Title: Clostridioides difficile CD630_15240 (Rubrerythrin) [Q18C45]

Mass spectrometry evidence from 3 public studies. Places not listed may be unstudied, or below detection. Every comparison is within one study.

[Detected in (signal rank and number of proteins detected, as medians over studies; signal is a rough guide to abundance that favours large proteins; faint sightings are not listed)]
cultured cells; rank 97 of 1600 (3 studies, 78 to 100)
cultured cells (Clostridioides difficile with Agathobacter rectalis); rank 250 of 1700 (1 study)

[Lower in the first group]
Clostridioides difficile 630 grown anaerobically in mGAM medium; co-culture with Agathobacter rectalis vs mono-culture: 2.9-fold (n=4)